Protein changes in COX6B1-knockout versus wild-type human HEK293 cells (1 to 304 of 1217)

COX6B1 is a small nuclear-encoded subunit of cytochrome c oxidase (complex IV), the terminal enzyme of the mitochondrial respiratory chain. Its loss impairs complex IV assembly and respiration. Knockout and parental HEK293 cells were grown in the same uridine-supplemented medium and compared as whole-cell proteomes.

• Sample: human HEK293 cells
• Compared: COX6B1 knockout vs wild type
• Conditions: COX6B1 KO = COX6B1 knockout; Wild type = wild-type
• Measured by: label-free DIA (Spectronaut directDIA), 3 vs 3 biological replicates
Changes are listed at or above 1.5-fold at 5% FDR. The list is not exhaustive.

Of 6907 proteins compared, 388 were higher and 829 lower in “COX6B1 KO” than in “Wild type”.

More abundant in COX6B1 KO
HSPB1: 22x; ANXA1: 15x; CAPG: 9.2x; SLC2A3: 7x; CSRP1: 6.2x; FLNC: 4.2x; CSRP2: 4.1x; ATF3: 3.9x; ANXA3: 3.9x; JUN: 3.7x; PPP1R18: 3.5x; NEFM: 3.4x; PSRC1: 3.3x; LMO7: 3.3x; ASS1: 3.2x; GGT1: 3.2x; PSMD5: 3.2x; SFN: 3.2x; SELENOH: 3.1x; NUSAP1: 3x; ADAMTS1: 3x.
PIMREG: 3x; SYNM: 3x; ANLN: 3x; PPCDC: 2.9x; TUBA4A: 2.9x; GSN: 2.9x; LGALS1: 2.8x; POFUT2: 2.8x; COQ10B: 2.7x; NEXN: 2.7x; VIM: 2.7x; CD44: 2.6x; CALD1: 2.6x; FER: 2.6x; S100A11: 2.6x; S100A12: 2.6x; YAP1: 2.5x; S100A13: 2.5x; KIF2C: 2.5x; RHOB: 2.5x; PKIB: 2.5x.
CTH: 2.5x; GUSB: 2.5x; TAGLN2: 2.5x; SULT1A1: 2.5x; ERAP2: 2.4x; CRABP1: 2.4x; S100A10: 2.4x; FHIP2B: 2.4x; HOMER3: 2.4x; KIFC1: 2.4x; SDHAF4: 2.4x; DCK: 2.3x; ANXA2: 2.3x; CROT: 2.3x; PLIN3: 2.3x; SDSL: 2.3x; NAPRT: 2.3x; TTC39A: 2.3x; ASL: 2.3x; ENO2: 2.3x; TPM1: 2.2x.
MOSPD1: 2.2x; PDIA5: 2.2x; CYBRD1: 2.2x; SELENBP1: 2.2x; SERPINB1: 2.2x; NIBAN1: 2.2x; MAFK: 2.2x; LMNA: 2.2x; CNN2: 2.2x; TUBB6: 2.2x; NFKB2: 2.2x; ACADVL: 2.2x; ANXA4: 2.2x; PRC1: 2.2x; GLUL: 2.1x; DONSON: 2.1x; SEPTIN10: 2.1x; GPRC5A: 2.1x; SH3BGRL3: 2.1x; PRAF2: 2.1x; GAS2L3: 2.1x.
TMBIM6: 2.1x; SLC26A11: 2.1x; STBD1: 2.1x; CKAP2L: 2.1x; PAPSS2: 2.1x; AS3MT: 2.1x; EML2: 2.1x; MGARP: 2.1x; ZYX: 2.1x; ABCG2: 2x; CYCS: 2x; ITGA1: 2x; LIMCH1: 2x; DXO: 2x; TPM2: 2x; DCTD: 2x; PAXX: 2x; PURB: 2x; HJURP: 2x; OPTN: 2x.

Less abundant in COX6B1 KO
MT-CO2: 360x; NDUFA4: 46x; MT-CO3: 28x; COX7A2: 12x; COX6C: 11x; COX7C: 9.7x; NDUFA7: 7.9x; SCD: 7.5x; NDUFV3: 6.8x; COX5B: 6.6x; SPINT2: 6.3x; NDUFV1: 6.1x; MGME1: 6.1x; NDUFB8: 6.1x; NDUFS4: 6x; FADS1: 6x; NDUFS1: 6x; ERAL1: 5.7x; NDUFB9: 5.5x; NDUFA12: 5.1x; NDUFS6: 4.7x; FAR2: 4.6x; NDUFV2: 4.4x.
CA2: 4.4x; ANKRD39: 4.4x; NDUFB4: 4.3x; PPTC7: 4.1x; GJA1: 4.1x; MT-ND4: 4.1x; TST: 4.1x; SLC6A6: 4x; MGMT: 4x; TMEM59: 3.9x; RNF149: 3.9x; GTPBP10: 3.8x; CYBA: 3.8x; MT-ND1: 3.8x; NDUFAF5: 3.6x; NDUFA13: 3.6x; SLC23A2: 3.4x; CDCA7L: 3.4x; IREB2: 3.4x; NDUFA6: 3.4x; MKKS: 3.4x; DLD: 3.3x; CHSY3: 3.3x.
COQ6: 3.3x; COQ5: 3.3x; RBBP9: 3.3x; AMOT: 3.3x; NDUFS5: 3.3x; NDUFB1: 3.3x; TSPAN6: 3.3x; NDFIP2: 3.3x; BACE2: 3.3x; NOA1: 3.3x; NDFIP1: 3.2x; NDUFC2: 3.2x; POU3F2: 3.2x; GNG10: 3.2x; COX19: 3.2x; PRNP: 3.2x; NDUFS8: 3.2x; MRPS12: 3.1x; NDUFB7: 3.1x; SLC38A2: 3.1x; TSPYL1: 3.1x; ROBO1: 3.1x; NDUFS7: 3x.
FAR1: 3x; TP53: 3x; SCML1: 3x; VHL: 2.9x; MRPL52: 2.9x; NDUFA2: 2.9x; GPC3: 2.9x; NEO1: 2.9x; UQCC1: 2.9x; MT-ND2: 2.9x; TMEM185B: 2.9x; NTN1: 2.9x; ITPK1: 2.8x; NDUFS2: 2.8x; NDUFC1: 2.8x; TMEM230: 2.8x; NDUFS3: 2.8x; NDUFA10: 2.8x; POLR3K: 2.8x; KHDRBS3: 2.8x; MRPS7: 2.8x; ZNF711: 2.8x; MRPS26: 2.7x.
HLA-C: 2.7x; STEAP3: 2.7x; TSPYL2: 2.7x; PARP4: 2.7x; MRPS18B: 2.7x; NDUFA5: 2.7x; NDRG1: 2.7x; L3HYPDH: 2.7x; CHCHD1: 2.7x; COQ9: 2.7x; NDUFA8: 2.6x; MRPS17: 2.6x; MPP2: 2.6x.

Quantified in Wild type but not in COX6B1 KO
MTERF4: 3/3 replicates; NDUFB2: 3/3 replicates; ATXN7L3B: 3/3 replicates; NME4: 3/3 replicates; FOXRED2: 3/3 replicates; COX6A1: 3/3 replicates; EID2: 3/3 replicates; PPM1D: 3/3 replicates; MARCHF6: 3/3 replicates.
LRP10: 3/3 replicates; MFAP3: 3/3 replicates; STXBP6: 3/3 replicates; MTERF2: 3/3 replicates; HGFAC: 3/3 replicates; C18orf21: 3/3 replicates; UBN1: 3/3 replicates; TSR3: 3/3 replicates; TGFBR1: 3/3 replicates.
PNMA1: 3/3 replicates; TRIT1: 3/3 replicates; PKP3: 3/3 replicates; BTD: 3/3 replicates; GNAZ: 3/3 replicates; LIFR: 3/3 replicates; SARM1: 3/3 replicates; TRUB2: 3/3 replicates; LRP11: 3/3 replicates.
B3GNT2: 3/3 replicates; GALC: 3/3 replicates; BACE1: 3/3 replicates; RPUSD4: 3/3 replicates; PLA2G4A: 3/3 replicates; JAG1: 3/3 replicates; ITGA8: 3/3 replicates; SLC20A2: 3/3 replicates; LRIG1: 3/3 replicates.
SIMC1: 3/3 replicates; RTN4RL2: 3/3 replicates; ZNF227: 3/3 replicates; KAT5: 3/3 replicates; DDX12P/DDX11: 3/3 replicates; SEMA6A: 3/3 replicates; MTFMT: 3/3 replicates; ARHGAP22: 3/3 replicates; CYLD: 3/3 replicates.
CDH11: 3/3 replicates; ERCC6: 3/3 replicates; TMEM248: 3/3 replicates; MSX2: 3/3 replicates; CDC42SE2: 3/3 replicates; NRSN2: 3/3 replicates; SDC4: 3/3 replicates; TRIM41: 3/3 replicates; FANCA: 3/3 replicates.
DGCR2: 3/3 replicates; SNAPC4: 3/3 replicates; SIX4: 3/3 replicates; GPRC5B: 3/3 replicates; ADCY3: 3/3 replicates; LINGO1: 3/3 replicates; USP1: 3/3 replicates; BMPR1A: 3/3 replicates; ABAT: 3/3 replicates.
RASSF2: 3/3 replicates; TMT1B: 3/3 replicates; NCOA4: 3/3 replicates; SERPINE2: 3/3 replicates; MOCS1: 3/3 replicates; MTMR4: 3/3 replicates; TPGS1: 3/3 replicates; SDHAF3: 3/3 replicates; NETO2: 3/3 replicates.
GATM: 3/3 replicates; RALGAPA2: 3/3 replicates; FLRT3: 3/3 replicates; USP12/USP46: 3/3 replicates; BNIP3L: 3/3 replicates; SEMA4B: 3/3 replicates; GPAM: 3/3 replicates; PLEKHA8: 3/3 replicates; PRELID3B: 3/3 replicates.
FMN2: 3/3 replicates; ERF: 3/3 replicates; TAFAZZIN: 3/3 replicates; FZD3: 3/3 replicates; ASH1L: 3/3 replicates; GPR50: 3/3 replicates; ZNF234: 3/3 replicates; FAAH: 3/3 replicates; UBXN2B: 3/3 replicates.
CCNE1: 3/3 replicates; TRIM5: 3/3 replicates; SOX11: 3/3 replicates; CXCR4: 3/3 replicates; CASP8AP2: 3/3 replicates.

Complex IV subunits drop most strongly, with MT-CO2 down 356-fold, and many complex I subunits fall about 4- to 8-fold, consistent with the dependence of respiratory supercomplexes on complex IV. The fatty acid desaturases SCD and FADS1 are also markedly lower. The stress-linked proteins HSPB1, ANXA1, ATF3 and JUN rise. The knockout is a single clone, so part of the change may reflect clonal variation.